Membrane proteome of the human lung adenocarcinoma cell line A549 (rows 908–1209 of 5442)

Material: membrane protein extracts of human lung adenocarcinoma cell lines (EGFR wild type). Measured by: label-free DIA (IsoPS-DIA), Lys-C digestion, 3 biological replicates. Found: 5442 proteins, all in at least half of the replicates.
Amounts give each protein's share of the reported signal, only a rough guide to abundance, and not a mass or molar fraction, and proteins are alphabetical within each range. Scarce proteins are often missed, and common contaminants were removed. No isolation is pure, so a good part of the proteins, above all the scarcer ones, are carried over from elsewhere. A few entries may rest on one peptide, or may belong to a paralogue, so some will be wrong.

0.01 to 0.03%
Gene name	Protein
ABCB10	ATP-binding cassette sub-family B member 10, mitochondrial
ABHD6	Monoacylglycerol lipase ABHD6
ACAA2	3-ketoacyl-CoA thiolase, mitochondrial
ACOT2	Acyl-coenzyme A thioesterase 2, mitochondrial
ADAD2	Adenosine deaminase domain-containing protein 2
ADGRE5	Adhesion G protein-coupled receptor E5
AHCY	Adenosylhomocysteinase
AKR1C3	Aldo-keto reductase family 1 member C3
ALG11	GDP-Man:Man(3)GlcNAc(2)-PP-Dol alpha-1,2-mannosyltransferase
ALG14	UDP-N-acetylglucosamine transferase subunit ALG14
ANTXR1	Anthrax toxin receptor 1
ANXA13	Annexin A13
ANXA5	Annexin A5
AP2M1	AP-2 complex subunit mu
ARFGAP2	ADP-ribosylation factor GTPase-activating protein 2
ARPC2	Actin-related protein 2/3 complex subunit 2
ARPC4	Actin-related protein 2/3 complex subunit 4
ATIC	Bifunctional purine biosynthesis protein ATIC
ATP11C	Phospholipid-transporting ATPase IG
ATP13A3	Polyamine-transporting ATPase 13A3
ATP2C1	Calcium-transporting ATPase type 2C member 1
ATP6AP1	V-type proton ATPase subunit S1
ATP7A	Copper-transporting ATPase 1
ATP8B1	Phospholipid-transporting ATPase IC
ATP9A	Probable phospholipid-transporting ATPase IIA
AUP1	Lipid droplet-regulating VLDL assembly factor AUP1
AURKAIP1	Small ribosomal subunit protein mS38
B3GAT3	Galactosylgalactosylxylosylprotein 3-beta-glucuronosyltransferase 3
BCAP29	B-cell receptor-associated protein 29
BNIP1	Vesicle transport protein SEC20
C1GALT1	Glycoprotein-N-acetylgalactosamine 3-beta-galactosyltransferase 1
C1GALT1C1	C1GALT1-specific chaperone 1
CAND1	Cullin-associated NEDD8-dissociated protein 1
CAPZB	F-actin-capping protein subunit beta
CCT6B	T-complex protein 1 subunit zeta-2
CD46	Membrane cofactor protein
CDCP1	CUB domain-containing protein 1
CDH1	Cadherin-1
CISD3	CDGSH iron-sulfur domain-containing protein 3, mitochondrial
CLCC1	Chloride channel CLIC-like protein 1
CLPX	ATP-dependent clpX-like chaperone, mitochondrial
CNTNAP1	Contactin-associated protein 1
COLGALT1	Procollagen galactosyltransferase 1
COQ8B	Atypical kinase COQ8B, mitochondrial
COX11	Cytochrome c oxidase assembly protein COX11, mitochondrial
CPM	Carboxypeptidase M
CSGALNACT1	Chondroitin sulfate N-acetylgalactosaminyltransferase 1
CYB561A3	Lysosomal membrane ascorbate-dependent ferrireductase CYB561A3
CYFIP1	Cytoplasmic FMR1-interacting protein 1
CYP2S1	Cytochrome P450 2S1
CYP4F3	Cytochrome P450 4F3
CYRIB	CYFIP-related Rac1 interactor B
DCAKD	Dephospho-CoA kinase domain-containing protein
DDX17	Probable ATP-dependent RNA helicase DDX17
DDX21	Nucleolar RNA helicase 2
DDX24	ATP-dependent RNA helicase DDX24
DDX39B	Spliceosome RNA helicase DDX39B
DHODH	Dihydroorotate dehydrogenase (quinone), mitochondrial
DLG1	Disks large homolog 1
DNAJB11	DnaJ homolog subfamily B member 11
DNAJC1	DnaJ homolog subfamily C member 1
DNAJC10	DnaJ homolog subfamily C member 10
DNAJC16	DnaJ homolog subfamily C member 16
DNAJC19	Mitochondrial import inner membrane translocase subunit TIM14
DNAJC5	DnaJ homolog subfamily C member 5
DPAGT1	UDP-N-acetylglucosamine--dolichyl-phosphate N-acetylglucosaminephosphotransferase
DTYMK	Thymidylate kinase
EEF1B2	Elongation factor 1-beta
EEF1D	Elongation factor 1-delta
EIF5A/EIF5A2	Eukaryotic translation initiation factor 5A-1
EPDR1	Mammalian ependymin-related protein 1
ERH	Enhancer of rudimentary homolog
ETFDH	Electron transfer flavoprotein-ubiquinone oxidoreductase, mitochondrial
EWSR1	RNA-binding protein EWS
EXTL3	Exostosin-like 3
FAHD1	Oxaloacetate tautomerase FAHD1, mitochondrial
FAM241A	Uncharacterized protein FAM241A
FAM3C	Protein FAM3C
FAS	Tumor necrosis factor receptor superfamily member 6
FASN	Fatty acid synthase
FCGRT	IgG receptor FcRn large subunit p51
FDFT1	Squalene synthase
FIS1	Mitochondrial fission 1 protein
FNDC3B	Fibronectin type III domain-containing protein 3B
GCDH	Glutaryl-CoA dehydrogenase, mitochondrial
GCN1	Stalled ribosome sensor GCN1
GLA	Alpha-galactosidase A
GNAI2	Guanine nucleotide-binding protein G(i) subunit alpha-2
GNB2	Guanine nucleotide-binding protein G(I)/G(S)/G(T) subunit beta-2
GNG12	Guanine nucleotide-binding protein G(I)/G(S)/G(O) subunit gamma-12
GNL3	Guanine nucleotide-binding protein-like 3
GOLGA5	Golgin subfamily A member 5
GOSR1	Golgi SNAP receptor complex member 1
GPAT3	Glycerol-3-phosphate acyltransferase 3
GPRC5C	G-protein coupled receptor family C group 5 member C
GSTK1	Glutathione S-transferase kappa 1
GTF2I	General transcription factor II-I
HCCS	Holocytochrome c-type synthase
HIGD1A	HIG1 domain family member 1A, mitochondrial
HKDC1	Hexokinase HKDC1
HMGCL	Hydroxymethylglutaryl-CoA lyase, mitochondrial
HNRNPA3	Heterogeneous nuclear ribonucleoprotein A3
HNRNPD	Heterogeneous nuclear ribonucleoprotein D0
HSD17B4	Peroxisomal multifunctional enzyme type 2
HSDL1	Inactive hydroxysteroid dehydrogenase-like protein 1
HSDL2	Hydroxysteroid dehydrogenase-like protein 2
ICMT	Protein-S-isoprenylcysteine O-methyltransferase
IDH2	Isocitrate dehydrogenase [NADP], mitochondrial
IDH3A	Isocitrate dehydrogenase [NAD] subunit alpha, mitochondrial
IGSF3	Immunoglobulin superfamily member 3
IL6ST	Interleukin-6 receptor subunit beta
ILF2	Interleukin enhancer-binding factor 2
IPO5	Importin-5
IQGAP3	Ras GTPase-activating-like protein IQGAP3
ITGA1	Integrin alpha-1
ITGA5	Integrin alpha-5
KDSR	3-ketodihydrosphingosine reductase
KIAA2013	Uncharacterized protein KIAA2013
KRTCAP2	Dolichyl-diphosphooligosaccharide--protein glycosyltransferase subunit KCP2
LAP3	Cytosol aminopeptidase
LBR	Delta(14)-sterol reductase LBR
LMNA	Prelamin-A/C
LRP1	Prolow-density lipoprotein receptor-related protein 1
LRRC8C	Volume-regulated anion channel subunit LRRC8C
LYPLA1	Acyl-protein thioesterase 1
MACROH2A1	Core histone macro-H2A.1
MAN1A2	Mannosyl-oligosaccharide 1,2-alpha-mannosidase IB
MARCHF5	E3 ubiquitin-protein ligase MARCHF5
MARK3	MAP/microtubule affinity-regulating kinase 3
MBLAC2	Acyl-coenzyme A thioesterase MBLAC2
MCAT	Malonyl-CoA-acyl carrier protein transacylase, mitochondrial
MCM3	DNA replication licensing factor MCM3
MET	Hepatocyte growth factor receptor
MFF	Mitochondrial fission factor
MGAT1	Alpha-1,3-mannosyl-glycoprotein 2-beta-N-acetylglucosaminyltransferase
MICOS10	MICOS complex subunit MIC10
MICOS13	MICOS complex subunit MIC13
MMGT1	ER membrane protein complex subunit 5
MRPL22	Large ribosomal subunit protein uL22m
MRPL35	Large ribosomal subunit protein bL35m
MRPL38	Large ribosomal subunit protein mL38
MRPL50	Large ribosomal subunit protein mL50
MRPL53	Large ribosomal subunit protein mL53
MRPS15	Small ribosomal subunit protein uS15m
MT-CYB	Cytochrome b
MT-ND5	NADH-ubiquinone oxidoreductase chain 5
NBAS	NBAS subunit of NRZ tethering complex
NCSTN	Nicastrin
NDST1	Bifunctional heparan sulfate N-deacetylase/N-sulfotransferase 1
NDUFB5	NADH dehydrogenase [ubiquinone] 1 beta subcomplex subunit 5, mitochondrial
NME1	Nucleoside diphosphate kinase A
NOP56	Nucleolar protein 56
NRP2	Neuropilin-2
NSF	Vesicle-fusing ATPase
OGDH	2-oxoglutarate dehydrogenase complex component E1
OSTM1	Osteopetrosis-associated transmembrane protein 1
PA2G4	Proliferation-associated protein 2G4
PBXIP1	Pre-B-cell leukemia transcription factor-interacting protein 1
PCDHB12	Protocadherin beta-12
PDCD6IP	Programmed cell death 6-interacting protein
PERP	p53 apoptosis effector related to PMP-22
PGAP2	Acyltransferase PGAP2
PGRMC1	Membrane-associated progesterone receptor component 1
PGRMC2	Membrane-associated progesterone receptor component 2
PIGT	GPI-anchor transamidase component PIGT
PLXNA1	Plexin-A1
PLXND1	Plexin-D1
PSMC1	26S proteasome regulatory subunit 4
PSMC3	26S proteasome regulatory subunit 6A
PTCD3	Small ribosomal subunit protein mS39
PTGS2	Prostaglandin G/H synthase 2
PTPN1	Tyrosine-protein phosphatase non-receptor type 1
PYCR1	Pyrroline-5-carboxylate reductase 1, mitochondrial
PYCR2	Pyrroline-5-carboxylate reductase 2
PYGL	Glycogen phosphorylase, liver form
RAB29	Ras-related protein Rab-7L1
RAB31	Ras-related protein Rab-31
RAB5B	Ras-related protein Rab-5B
RECQL	ATP-dependent DNA helicase Q1
RHOF	Rho-related GTP-binding protein RhoF
RNF139	E3 ubiquitin-protein ligase RNF139
RPL17	Large ribosomal subunit protein uL22
RPL21	Large ribosomal subunit protein eL21
RPL29	Large ribosomal subunit protein eL29
RPLP2	Large ribosomal subunit protein P2
RPS12	Small ribosomal subunit protein eS12
RPS14	Small ribosomal subunit protein uS11
RPS26	Small ribosomal subunit protein eS26
RPS27	Small ribosomal subunit protein eS27
RPS5	Small ribosomal subunit protein uS7
RRAS2	Ras-related protein R-Ras2
RUSF1	RUS family member 1
RXYLT1	Ribitol-5-phosphate xylosyltransferase 1
SAMD8	Sphingomyelin synthase-related protein 1
SEC31A	Protein transport protein Sec31A
SEC61A1	Protein transport protein Sec61 subunit alpha isoform 1
SEPTIN2	Septin-2
SERINC1	Serine incorporator 1
SF3B1	Splicing factor 3B subunit 1
SFT2D3	Vesicle transport protein SFT2C
SFXN3	Sideroflexin-3
SGPP1	Sphingosine-1-phosphate phosphatase 1
SIPA1L3	Signal-induced proliferation-associated 1-like protein 3
SLC25A19	Mitochondrial thiamine pyrophosphate carrier
SLC25A22	Mitochondrial glutamate carrier 1
SLC25A32	Solute carrier family 25 member 32
SLC2A3	Solute carrier family 2, facilitated glucose transporter member 3
SLC30A5	Proton-coupled zinc antiporter SLC30A5
SLC35E1	Solute carrier family 35 member E1
SLC38A10	Solute carrier family 38 member 10
SLC39A3	Zinc transporter ZIP3
SLC41A3	Solute carrier family 41 member 3
SLC44A1	Choline transporter-like protein 1
SLC6A6	Sodium- and chloride-dependent taurine transporter
SLC9A7	Sodium/hydrogen exchanger 7
SLMAP	Sarcolemmal membrane-associated protein
SMIM15	Small integral membrane protein 15
SND1	Staphylococcal nuclease domain-containing protein 1
SNRPA1	U2 small nuclear ribonucleoprotein A'
SNX12	Sorting nexin-12
SQLE	Squalene monooxygenase
SRP9	Signal recognition particle 9 kDa protein
SRSF3	Serine/arginine-rich splicing factor 3
SSBP1	Single-stranded DNA-binding protein, mitochondrial
STEAP3	Metalloreductase STEAP3
STXBP3	Syntaxin-binding protein 3
SYS1	Protein SYS1 homolog
TCP1	T-complex protein 1 subunit alpha
TEX261	Protein TEX261
TGFBR1	TGF-beta receptor type-1
TIMM44	Mitochondrial import inner membrane translocase subunit TIM44
TLN1	Talin-1
TM7SF3	Transmembrane 7 superfamily member 3
TMEM109	Voltage-gated monoatomic cation channel TMEM109
TMEM11	Transmembrane protein 11, mitochondrial
TMEM120A	Transmembrane protein 120A
TMEM167B	Protein kish-B
TMEM223	Transmembrane protein 223
TMEM259	Membralin
TMEM41A	Transmembrane protein 41A
TMEM50A	Transmembrane protein 50A
TNIP1	TNFAIP3-interacting protein 1
TOP1	DNA topoisomerase 1
TP53I11	Tumor protein p53-inducible protein 11
TPI1	Triosephosphate isomerase
TPM4	Tropomyosin alpha-4 chain
TRMT10C	tRNA methyltransferase 10 homolog C
TST	Thiosulfate sulfurtransferase
TUBA3C/TUBA3D	Tubulin alpha-3C chain
TXN	Thioredoxin
TXNRD1	Thioredoxin reductase 1, cytoplasmic
TYW1	S-adenosyl-L-methionine-dependent tRNA 4-demethylwyosine synthase TYW1
U2AF1	Splicing factor U2AF 35 kDa subunit
UBE2I	SUMO-conjugating enzyme UBC9
UBTD1	Ubiquitin domain-containing protein 1
UCHL1	Ubiquitin carboxyl-terminal hydrolase isozyme L1
UGGT1	UDP-glucose:glycoprotein glucosyltransferase 1
UQCRQ	Cytochrome b-c1 complex subunit 8
VPS35	Vacuolar protein sorting-associated protein 35
YARS2	Tyrosine--tRNA ligase, mitochondrial
YIPF3	Protein YIPF3
YWHAE	14-3-3 protein epsilon
ZDHHC5	Palmitoyltransferase ZDHHC5

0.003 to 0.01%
Gene name	Name
ALG12	Dol-P-Man:Man(7)GlcNAc(2)-PP-Dol alpha-1,6-mannosyltransferase
ATP8B2	Phospholipid-transporting ATPase ID
BNIP3	BCL2/adenovirus E1B 19 kDa protein-interacting protein 3
CAT	Catalase
CD55	Complement decay-accelerating factor
CD99L2	CD99 antigen-like protein 2
CDH17	Cadherin-17
CP	Ceruloplasmin
CTSA	Lysosomal protective protein
DDX3X	ATP-dependent RNA helicase DDX3X
HIBADH	3-hydroxyisobutyrate dehydrogenase, mitochondrial
KIR3DL1	Killer cell immunoglobulin-like receptor 3DL1
LTBR	Tumor necrosis factor receptor superfamily member 3
MARCKS	Myristoylated alanine-rich C-kinase substrate
MRPL18	Large ribosomal subunit protein uL18m
MRPS17	Small ribosomal subunit protein uS17m
NAP1L1	Nucleosome assembly protein 1-like 1
NDC1	Nucleoporin NDC1
NME2	Nucleoside diphosphate kinase B
NPY4R2/NPY4R	Neuropeptide Y receptor type 4-2
ODR4	Protein odr-4 homolog
PARP1	Poly [ADP-ribose] polymerase 1
PSMA3	Proteasome subunit alpha type-3
PTGR1	Prostaglandin reductase 1
RARS1	Arginine--tRNA ligase, cytoplasmic
RBMX	RNA-binding motif protein, X chromosome
RFX7	DNA-binding protein RFX7
RHOQ	Rho-related GTP-binding protein RhoQ
RUVBL1	RuvB-like 1
SEMA3A	Semaphorin-3A
SOD2	Superoxide dismutase [Mn], mitochondrial
STIP1	Stress-induced-phosphoprotein 1
TGFBR2	TGF-beta receptor type-2
TIMM9	Mitochondrial import inner membrane translocase subunit Tim9
TMEM19	Transmembrane protein 19
TMEM192	Transmembrane protein 192
UBXN4	UBX domain-containing protein 4
UFSP2	Ufm1-specific protease 2
XPO1	Exportin-1